Title: Homo sapiens Non-selective voltage-gated ion channel VDAC1 (VDAC1) (entries 1 to 280 of 1400)

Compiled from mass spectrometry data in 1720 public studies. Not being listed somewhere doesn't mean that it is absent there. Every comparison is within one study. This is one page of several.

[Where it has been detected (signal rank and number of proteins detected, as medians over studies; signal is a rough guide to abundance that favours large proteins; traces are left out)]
bile duct | rank 9 of 4600 (1 study)
MKN45 cells | rank 8 of 2400 (1 study)
proximal tubular epithelial cells | rank 24 of 6400 (1 study)
OV231 cells | rank 26 of 7200 (1 study)
motor cortex | rank 19 of 3000 (1 study)
NUGC-4 cells | rank 18 of 2300 (1 study)
retinal pigment epithelium | rank 33 of 7100 (1 study)
SW1463 cells | rank 42 of 8600 (1 study)
patient-derived tumoroids | rank 41 of 6600 (1 study)
BT12 cells | rank 25 of 2400 (1 study)
cultured breast cell line | rank 43 of 6900 (1 study)
pericytes | rank 43 of 6500 (1 study)
intestinal organoid monolayers (Homo sapiens with microbial community) | rank 45 of 6300 (1 study)
amniotic fluid cells | rank 30 of 2700 (1 study)
Calu-3 cells | rank 50 of 7400 (2 studies, 24 to 76)
prostate cancer organoids | rank 49 of 7100 (1 study)
temporal cortex | rank 40 of 4800 (2 studies, 40 to 41)
LS1034 cells | rank 52 of 7900 (1 study)
dentate gyrus | rank 41 of 4900 (1 study)
CuFi-5 cells | rank 36 of 3700 (1 study)
microglia | rank 54 of 7200 (1 study)
limbal epithelial stem cells | rank 41 of 4100 (1 study)
MEL202 R625G-DEG cells | rank 57 of 7900 (1 study)
iPSC-derived microglia | rank 44 of 4800 (4 studies, 37 to 190)
jejunal enterocytes | rank 52 of 6200 (1 study)
N/TERT-1 keratinocytes | rank 57 of 6900 (1 study)
Flp-In T-REx 293 cells | rank 63 of 8300 (1 study)
metastatic pancreatic ductal adenocarcinoma tumor | rank 58 of 7000 (1 study)
retina | rank 44 of 4100 (2 studies, 25 to 64)
SU.86.86 cells | rank 62 of 7900 (1 study)
iPSC-derived astrocytes | rank 58 of 6800 (4 studies, 29 to 220)
CD8+ T cell clones | rank 38 of 2800 (1 study)
SK-MEL-239 cells | rank 50 of 4700 (1 study)
prefrontal cortex | rank 52 of 5000 (2 studies, 44 to 60)
low-grade serous ovarian cancer cells | rank 43 of 3400 (1 study)
3D bone model | rank 43 of 3300 (1 study)
Calu-3 cells (Homo sapiens with Severe acute respiratory syndrome coronavirus 2) | rank 65 of 7400 (4 studies, 42 to 220)
low-grade serous ovarian carcinoma cell lines | rank 56 of 5500 (1 study)
pheochromocytoma cells | rank 46 of 3600 (1 study)
alveolar type 2 epithelial cells | rank 39 of 2600 (1 study)
amygdala | rank 32 of 1700 (1 study)
LGG275 astrocytoma cells | rank 57 of 5300 (1 study)
kidney tubular epithelial cells | rank 76 of 9200 (1 study)
KARPAS-45 cells | rank 46 of 3400 (1 study)
NALM-6 cells | rank 74 of 8100 (1 study)
SCaBER cells | rank 61 of 5400 (1 study)
left ventricle myocardium | rank 43 of 2700 (3 studies, 33 to 76)
SUIT-2.028 cells | rank 35 of 1700 (1 study)
DKFZ-BT66 cells | rank 65 of 5700 (1 study)
hTERT-BJ-5ta fibroblasts | rank 42 of 2300 (1 study)
valve interstitial cells | rank 76 of 7600 (1 study)
placenta barrier model | rank 74 of 7000 (1 study)
breast cell lines | rank 43 of 2300 (1 study)
bladder cancer cell lines | rank 62 of 4900 (1 study)
iPSC-derived retinal pigment epithelium | rank 78 of 7600 (1 study)
substantia nigra | rank 51 of 3200 (4 studies, 44 to 270)
pancreatic tumor epithelium | rank 51 of 3200 (1 study)
SKOV3-IP1 cells | rank 73 of 6300 (1 study)
gingival epithelial cells | rank 31 of 1100 (1 study)
neurons | rank 70 of 5800 (1 study)
hepatic stellate cells | rank 74 of 6400 (1 study)
organotypic epidermis | rank 76 of 6700 (1 study)
293T cells (Homo sapiens with Severe acute respiratory syndrome coronavirus 2) | rank 81 of 7600 (1 study)
differentiated neurons | rank 53 of 3200 (1 study)
OMM2.3 cells | rank 54 of 3300 (1 study)
HMy2.C1R cells | rank 83 of 7700 (1 study)
TT cells | rank 85 of 8100 (1 study)
astrocytes (Homo sapiens with Human immunodeficiency virus 1 with Severe acute respiratory syndrome coronavirus 2) | rank 72 of 5600 (1 study)
gastric cancer cell lines | rank 85 of 7500 (1 study)
HCC1937 cells | rank 63 of 4100 (1 study)
iPSC-derived macrophages | rank 66 of 4500 (4 studies, 42 to 170)
telencephalic organoids | rank 76 of 5900 (1 study)
RMG-1 cells | rank 50 of 2500 (1 study)
PEO1 cells | rank 79 of 6300 (1 study)
KBM-7 cells | rank 87 of 7500 (1 study)
GP2d cells | rank 79 of 6200 (1 study)
cultured cancer cells | rank 93 of 8300 (1 study)
enteroids | rank 82 of 6300 (1 study)
pericytes (Homo sapiens with Human immunodeficiency virus 1 with Severe acute respiratory syndrome coronavirus 2) | rank 84 of 6500 (1 study)
MCF10A cells | rank 61 of 3400 (11 studies, middle half 48 to 85)
CHLA-266 cells | rank 55 of 2700 (1 study)
cholangiocytes | rank 91 of 7500 (1 study)
colorectal cancer organoids | rank 72 of 4600 (4 studies, 22 to 240)
MUTZ-3 cells | rank 69 of 4200 (1 study)
H4 neuroglioma cells | rank 63 of 3500 (1 study)
lung microvascular endothelial cells | rank 73 of 4600 (1 study)
Hs 578T cells | rank 82 of 5800 (1 study)
esophageal epithelium | rank 54 of 2500 (1 study)
HSC-6 cells | rank 62 of 3200 (1 study)
interventricular septum | rank 81 of 5400 (1 study)
Huh7 cells (Homo sapiens with MERS coronavirus) | rank 92 of 6900 (1 study)
occipital artery | rank 72 of 4200 (1 study)
stem cell-derived cerebral organoids | rank 83 of 5600 (1 study)
HBLAK cells | rank 55 of 2400 (1 study)
OVCAR-8 cells | rank 87 of 6000 (3 studies, 81 to 250)
EA.hy926 cells | rank 100 of 7900 (2 studies, 42 to 160)
THP-1 cells (Homo sapiens with Semliki Forest virus) | rank 79 of 4900 (1 study)
differentiated neural progenitor cells | rank 87 of 5900 (1 study)
HBEC3-KT cells | rank 77 of 4600 (1 study)
double-positive cells | rank 86 of 5800 (1 study)
iPSC-derived endothelial cells | rank 93 of 6700 (1 study)
1411H cells | rank 52 of 2100 (1 study)
SCC-25 cells | rank 65 of 3300 (1 study)
temporal lobe | rank 70 of 3800 (1 study)
UMRC-2 cells | rank 56 of 2400 (1 study)
iPSC-derived neural cells | rank 100 of 8300 (1 study)
RCC4 cells | rank 92 of 6300 (1 study)
astrocytes (Homo sapiens with Severe acute respiratory syndrome coronavirus 2) | rank 87 of 5600 (1 study)
PSN1 cells | rank 110 of 8900 (1 study)
VCaP cells | rank 92 of 6300 (2 studies, 89 to 96)
T24 cells | rank 94 of 6400 (2 studies, 80 to 110)
cardiac organoids | rank 86 of 5200 (2 studies, 85 to 86)
SW480 cells | rank 95 of 6500 (9 studies, middle half 86 to 120)
DKFZ-BT40 cells | rank 89 of 5600 (1 study)
pericytes (Homo sapiens with Severe acute respiratory syndrome coronavirus 2) | rank 96 of 6500 (1 study)
intrahepatic cholangiocarcinoma cell lines | rank 62 of 2700 (1 study)
heart left ventricle | rank 67 of 3100 (5 studies, 29 to 150)
myospheres | rank 60 of 2500 (1 study)
iPSC-derived cardioids | rank 82 of 4600 (1 study)
prostate tumor xenograft | rank 47 of 1500 (1 study)
OVCAR-3 cells | rank 100 of 7300 (3 studies, 81 to 160)
right ventricle myocardium | rank 63 of 2600 (1 study)
soleus muscle | rank 84 of 4700 (2 studies, 82 to 86)
iPSC-derived astrocytes (Homo sapiens with JC polyomavirus) | rank 110 of 7600 (1 study)
left ventricle | rank 89 of 5000 (5 studies, 65 to 200)
Caco-2 cells (Homo sapiens with Severe acute respiratory syndrome coronavirus 2) | rank 90 of 5100 (4 studies, 53 to 110)
RPMI-8226 cells | rank 89 of 4900 (3 studies, 59 to 150)
H4 cells | rank 92 of 5100 (1 study)
A673 cells | rank 99 of 5900 (2 studies, 75 to 120)
jejunal enteroids | rank 110 of 6700 (1 study)
MKN cells | rank 61 of 2200 (1 study)
SF188 cells | rank 68 of 2800 (1 study)
Huh7 cells (Homo sapiens with SARS coronavirus) | rank 100 of 6500 (1 study)
hippocampus | rank 83 of 4100 (3 studies, 80 to 110)
UPMD2 cells | rank 73 of 3200 (1 study)
SK-MEL-2 cells | rank 110 of 6600 (1 study)
BLM cells | rank 120 of 7700 (1 study)
pancreatic ductal adenocarcinoma xenograft (Homo sapiens with Mus musculus) | rank 70 of 2800 (1 study)
liver spheroids | rank 82 of 3700 (2 studies, 49 to 110)
pancreatic cancer cells | rank 110 of 6300 (3 studies, 74 to 300)
Caco-2 cells | rank 90 of 4500 (7 studies, 15 to 1100)
ME-1 cells | rank 100 of 5800 (1 study)
BT-20 cells | rank 100 of 6000 (2 studies, 71 to 140)
RD cells | rank 120 of 7700 (2 studies, 110 to 130)
kidney cortex | rank 92 of 4600 (2 studies, 51 to 130)
Ewing sarcoma xenograft tumors (Homo sapiens with Mus musculus) | rank 100 of 5600 (1 study)
diffuse intrinsic pontine glioma cells | rank 70 of 2600 (1 study)
A431 cells | rank 110 of 6200 (4 studies, 64 to 140)
cortical neurons | rank 64 of 2200 (1 study)
EGI-1 cells | rank 100 of 5800 (1 study)
endothelial colony forming cells | rank 130 of 8300 (1 study)
HepaRG cells | rank 65 of 2200 (3 studies, 60 to 140)
SK-MEL-28 cells | rank 120 of 7000 (2 studies, 72 to 160)
SK-MEL-147 cells | rank 120 of 8000 (1 study)
NCH82 cells | rank 71 of 2600 (1 study)
jejunal mucosa | rank 110 of 6400 (1 study)
JHOC-5 cells | rank 120 of 6900 (2 studies, 58 to 180)
craniopharyngioma | rank 85 of 3600 (1 study)
RH36 cells | rank 93 of 4300 (1 study)
triple-negative breast cancer cells | rank 68 of 2300 (1 study)
A549 cells (Homo sapiens with Human adenovirus C serotype 5) | rank 110 of 5600 (1 study)
glioblastoma stem cells | rank 78 of 2900 (2 studies, 69 to 86)
MIA PaCa-2 cells | rank 100 of 5100 (13 studies, middle half 62 to 140)
iPSC-derived cardiomyocytes | rank 99 of 4600 (8 studies, middle half 69 to 140)
right atrium | rank 110 of 5200 (2 studies, 98 to 110)
TIG-3 cells | rank 120 of 6700 (1 study)
LNCaP AI cells | rank 120 of 6700 (1 study)
451Lu cells | rank 92 of 4000 (1 study)
iPSC-derived skeletal muscle cells | rank 50 of 1200 (1 study)
acute myeloid leukemia cells | rank 96 of 4300 (1 study)
neural retina | rank 42 of 810 (1 study)
NUGC cells | rank 70 of 2200 (1 study)
LS180 cells | rank 150 of 11000 (1 study)
C1R cells | rank 70 of 2200 (1 study)
C3A cells | rank 87 of 3400 (1 study)
NCI-H929 cells | rank 140 of 8500 (1 study)
143B cells | rank 100 of 4500 (1 study)
HFE145 cells | rank 73 of 2400 (1 study)
Merkel cell carcinoma xenograft tumor (Homo sapiens with Mus musculus) | rank 160 of 11000 (1 study)
granulosa cells | rank 95 of 4000 (4 studies, 66 to 150)
UPMM3 cells | rank 86 of 3200 (1 study)
ACHN cells | rank 89 of 3400 (1 study)
KM12 cells | rank 110 of 5500 (2 studies, 79 to 150)
LNCaP cells | rank 110 of 5000 (8 studies, middle half 58 to 190)
PL45 cells | rank 77 of 2500 (1 study)
right atrial appendage | rank 98 of 3900 (1 study)
liver endothelial cells | rank 140 of 8400 (1 study)
HSMM-C3 cells | rank 100 of 4100 (1 study)
UPMM2 cells | rank 86 of 3000 (1 study)
iPSC-derived cardiac cells | rank 130 of 6800 (1 study)
KYSE-270 cells | rank 140 of 8300 (1 study)
tumor pericytes | rank 120 of 5600 (1 study)
T-ALL cells | rank 110 of 4800 (2 studies, 65 to 160)
hCMEC/D3 cells | rank 120 of 5500 (2 studies, 56 to 180)
cerebral organoids | rank 120 of 5400 (9 studies, middle half 42 to 190)
SW1990 cells | rank 140 of 7000 (1 study)
PEER cells | rank 94 of 3400 (1 study)
neuroepithelial stem cells | rank 92 of 3200 (1 study)
neural progenitor cells | rank 120 of 5700 (5 studies, 89 to 980)
left atrium | rank 120 of 5300 (1 study)
UM-UC-3 cells | rank 100 of 4100 (2 studies, 76 to 130)
MOLM-13 cells | rank 110 of 4800 (4 studies, 54 to 210)
D283 Med cells | rank 160 of 9600 (1 study)
A-498 cells | rank 120 of 5300 (2 studies, 86 to 150)
parietal cortex | rank 99 of 3700 (1 study)
SUIT-2 cells | rank 78 of 2300 (2 studies, 71 to 85)
Huh7 cells | rank 130 of 6500 (14 studies, middle half 79 to 210)
cortical organoids | rank 110 of 4800 (5 studies, 81 to 280)
intestinal epithelial cell monolayers | rank 120 of 5500 (1 study)
HT-1080 cells | rank 120 of 5000 (5 studies, 100 to 270)
SUM159PT cells | rank 120 of 5600 (6 studies, 96 to 350)
LM3 cells | rank 120 of 5300 (1 study)
H1944 cells | rank 86 of 2700 (1 study)
trophectoderm stem cells | rank 92 of 3000 (1 study)
HepG2 cells | rank 130 of 5700 (22 studies, middle half 87 to 190)
cardiac endothelial cells | rank 160 of 8400 (1 study)
CD4+ CAR-T cells | rank 120 of 5100 (1 study)
blood outgrowth endothelial cells | rank 160 of 8300 (1 study)
DLD-1 cells | rank 100 of 3800 (9 studies, middle half 90 to 150)
nasal epithelium ALI culture (Homo sapiens with Severe acute respiratory syndrome coronavirus 2) | rank 110 of 4300 (1 study)
pancreatic β-like cell spheroids | rank 83 of 2400 (1 study)
MDA-MB-468 cells | rank 130 of 5600 (5 studies, 120 to 200)
peripheral blood leukocytes | rank 110 of 4100 (1 study)
A1847 cells | rank 120 of 4400 (1 study)
Tig120 fibroblasts | rank 100 of 3500 (1 study)
fibroblasts | rank 130 of 5700 (6 studies, 60 to 420)
MDA-MB-415 cells | rank 110 of 4000 (1 study)
liver sinusoidal endothelial cells | rank 140 of 6800 (1 study)
NCI-H1975 cells | rank 130 of 5500 (2 studies, 120 to 140)
Panc 10.05 cells | rank 130 of 5500 (1 study)
air-liquid interface bronchial epithelial cultures (Homo sapiens with Rhinovirus C) | rank 77 of 1900 (1 study)
brainstem | rank 110 of 4000 (1 study)
skin-derived mast cells | rank 110 of 4100 (1 study)
WI-38 cells | rank 89 of 2500 (1 study)
occipital cortex | rank 110 of 3800 (1 study)
iPSC-derived podocytes | rank 100 of 3400 (1 study)
nasal epithelium ALI culture | rank 120 of 4300 (1 study)
HSB-2 cells | rank 100 of 3300 (1 study)
T-REx-293 cells | rank 150 of 7100 (2 studies, 65 to 240)
cardiac microtissue | rank 100 of 3300 (1 study)
olfactory bulb | rank 99 of 3000 (2 studies, 77 to 120)
brain endothelial cells | rank 170 of 8500 (1 study)
HUVEC | rank 140 of 6000 (7 studies, 65 to 460)
U251 cells | rank 130 of 5400 (3 studies, 79 to 150)
Huh1 cells | rank 140 of 5900 (2 studies)
HFF-1 cells (Homo sapiens with Human betaherpesvirus 5) | rank 130 of 5100 (1 study)
cytotrophoblast progenitor cells | rank 99 of 2900 (1 study)
peripheral blood leukemia cells | rank 140 of 5600 (3 studies, 120 to 190)
pancreatic duct-like organoids | rank 130 of 5200 (2 studies, 33 to 230)
HepAD38 cells | rank 120 of 4400 (1 study)
induced neurons | rank 140 of 5900 (5 studies, 57 to 670)
HPAF-II cells | rank 96 of 2700 (3 studies, 85 to 160)
teratoma | rank 110 of 3400 (1 study)
mobilized peripheral blood CD34+ cells | rank 170 of 8300 (1 study)
heart | rank 90 of 2400 (6 studies, 55 to 180)
liver metastasis | rank 160 of 7000 (1 study)
kidney tubules | rank 130 of 5000 (1 study)
luminal progenitor cells | rank 140 of 5800 (1 study)
Ewing sarcoma cells | rank 160 of 7300 (1 study)
iPSC-derived midbrain progenitor cells | rank 150 of 6700 (1 study)
cerebellum | rank 120 of 3700 (5 studies, 110 to 180)
skeletal muscle organoids | rank 57 of 920 (1 study)
skin organoid epidermis | rank 160 of 7100 (1 study)
Panc-1 cells | rank 140 of 5600 (8 studies, middle half 120 to 200)
VM-Cub-1 cells | rank 93 of 2400 (1 study)
iPSC-derived cortical neurons | rank 140 of 5500 (2 studies, 42 to 240)
MOLT-16 cells | rank 110 of 3400 (1 study)
SK-N-SH cells | rank 110 of 3300 (1 study)
intracellular in epithelial cells (Pseudomonas aeruginosa with Homo sapiens) | rank 130 of 4200 (1 study)
C-28/I2 cells | rank 120 of 3800 (1 study)
KM12C cells | rank 160 of 6800 (1 study)
HK-2 cells | rank 130 of 4600 (2 studies, 34 to 230)
PLB-985 cells | rank 150 of 5900 (1 study)
MDA-MB-231-LM2 cells | rank 150 of 5600 (1 study)
CCRF-CEM cells | rank 120 of 3600 (1 study)
A549 cells (Homo sapiens with Influenza A virus) | rank 170 of 7100 (4 studies, 79 to 280)
skeletal muscle | rank 91 of 2100 (17 studies, middle half 77 to 120)
NCI-H2030 cells | rank 150 of 5600 (2 studies, 120 to 180)
NB1 cells | rank 180 of 8300 (2 studies, 150 to 220)
skeletal muscle myotubes | rank 120 of 3400 (2 studies, 110 to 120)